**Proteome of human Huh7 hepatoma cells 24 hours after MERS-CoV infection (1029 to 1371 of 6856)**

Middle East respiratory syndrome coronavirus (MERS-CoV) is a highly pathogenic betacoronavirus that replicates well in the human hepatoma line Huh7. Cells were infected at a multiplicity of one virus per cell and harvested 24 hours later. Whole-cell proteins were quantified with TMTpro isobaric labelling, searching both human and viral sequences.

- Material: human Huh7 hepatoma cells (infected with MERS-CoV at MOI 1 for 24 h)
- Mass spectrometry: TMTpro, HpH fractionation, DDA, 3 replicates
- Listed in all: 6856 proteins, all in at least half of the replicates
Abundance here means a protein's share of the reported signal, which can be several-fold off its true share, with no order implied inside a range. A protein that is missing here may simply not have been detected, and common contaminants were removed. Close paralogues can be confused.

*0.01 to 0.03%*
- ABAT
- ABCB1
- ABHD10
- ACAT2
- ACOT9
- ACSF2
- ACTL6A
- ACTR2
- ACTR3
- ADNP
- AGK
- AGL
- AGMAT
- AIMP2
- AIP
- AK2
- ALDH1B1
- ALDH9A1
- ALDOC
- ANP32B
- ANP32E
- ANXA11
- AP1B1
- AP2A1
- AP2B1
- AP2M1
- API5
- AQR
- ARF1
- ARFGEF2
- ARHGDIA
- ARHGEF2
- ARID1A
- ARPC1B
- ARPC2
- ASCC3
- ATP5F1E
- ATP5MG
- ATP6V1C1
- AUP1
- BAG2
- BAG6
- BAIAP2L1
- BAZ2A
- BMS1
- BOP1
- BRIX1
- BUB3
- CAB39
- CAPN1
- CASK
- CBS
- CCDC86
- CDC37
- CDC73
- CDV3
- CEBPZ
- CEP170
- CHERP
- CHMP1A
- CHMP4B
- CLTA
- CNP
- COA3
- COPS2
- COPS4
- COTL1
- CPSF3
- CRTAP
- CTBP1
- CTNNB1
- CTSB
- CUL1
- CYB5R1
- CYC1
- DBNL
- DDX24
- DDX42
- DDX47
- DDX52
- DDX56
- DHCR7
- DHX38
- DIP2B
- DNAJC1
- DNAJC11
- DNAJC7
- DNAJC8
- DNM1L
- DNTTIP2
- DST
- DYNC1I2
- EDC4
- EDF1
- EHD4
- EIF1AX
- EIF2A
- EIF2B1
- EIF2S2
- EIF3D
- EIF3J
- ELMOD2
- ELOB
- ERMP1
- ERO1A
- ESF1
- ESYT2
- EWSR1
- FADS1
- FAF2
- FANCD2
- FANCI
- FDFT1
- FKBP11
- FKBP2
- FKBP3
- FKBP5
- FXR1
- G3BP1
- GAK
- GALNT2
- GATAD2A
- GATM
- GBA1
- GGCX
- GGT1
- GLRX3
- GLYR1
- GNL2
- GNPDA1
- GOLGA5
- GOLIM4
- GPATCH4
- GRHPR
- GUSB
- H1-0
- HACL1
- HDAC1
- HDGFL2
- HDHD5
- HECTD1
- HELLS
- HIBCH
- HM13
- HSPA2
- HTT
- IPO9
- ITGA6
- ITGAV
- IVD
- KDM1A
- KDM2A
- KIF13B
- KIF4A
- KLC2
- L1RE1
- LACTB2
- LAMP1
- LARP7
- LEMD3
- LIMA1
- MAD1L1
- MAGED2
- MAIP1
- MAP1A
- MFN2
- MIA2
- MRE11
- MRPL11
- MRPL15
- MRPS15
- MRPS9
- MTOR
- MTREX
- MTUS1
- MYCBP2
- MYL6
- MYO1C
- NAA50
- NACA
- NAP1L1
- NARS1
- NDC1
- NDUFS2
- NDUFS3
- NDUFV1
- NIFK
- NOL11
- NOL6
- NOP14
- NPLOC4
- NRDC
- NUBPL
- NUCB2
- NUCKS1
- NUP188
- NUP62
- PAF1
- PAFAH1B1
- PALS2
- PCBP2
- PCCA
- PCMT1
- PDLIM1
- PDXDC1
- PDXK
- PELP1
- PFKL
- PGAM5
- PITPNB
- PLIN3
- PLRG1
- PLXNB2
- POLDIP2
- POLDIP3
- POLR1A
- POLR2B
- PPA1
- PPAN
- PPM1G
- PPP1R10
- PPP1R12A
- PPP5C
- PREP
- PRMT5
- PROX1
- PRPF31
- PRPS1
- PRRC1
- PRXL2A
- PSMA6
- PSMB1
- PSMB5
- PSMB7
- PSMD8
- PSME1
- PTGES2
- PTGES3
- PTPN23
- PUS7
- PYGB
- RAB10
- RAB2A
- RAB35
- RAB3GAP1
- RAB3GAP2
- RALA
- RB1
- RBM12B
- RBM15
- RBM26
- RBM3
- RBM34
- RBM39
- RCC2
- RCN1
- RCN2
- RDH11
- RFC4
- RNF40
- RNMT
- RNPEP
- RPL22
- RPL29
- RPS20
- RPS21
- RRM1
- RRP1
- RRP9
- RRS1
- RTN3
- SAFB2
- SARS2
- SART1
- SCCPDH
- SDAD1
- SDF2L1
- SEC16A
- SEC24D
- SH3GL1
- SLC25A11
- SLC39A14
- SLIRP
- SLTM
- SNAP23
- SNRPA
- SNRPB
- SNRPG
- SNW1
- SNX5
- SORD
- SPAG9
- SPTLC1
- SQLE
- SRP54
- SSR4
- STAT1
- STAT3
- STRBP
- SYAP1
- SYMPK
- TAGLN2
- TARDBP
- TARS2
- TBCA
- TBL3
- TES
- TFIP11
- THOC1
- TM9SF3
- TMED2
- TMED7
- TMOD3
- TMT1B
- TNKS1BP1
- TOR1AIP1
- TPX2
- TRIM71
- TRIP12
- TRRAP
- TSR1
- U2SURP
- UBAP2L
- UBE2I
- UBE2L3
- UQCRB
- UQCRFS1
- USP24
- UTP15
- UTP4
- VBP1
- VPS35
- VRK1
- VSNL1
- WBP11
- WDR43
- XPO5
- XPO7
- YARS2
- YME1L1
- YTHDC1
- YWHAQ
- ZYX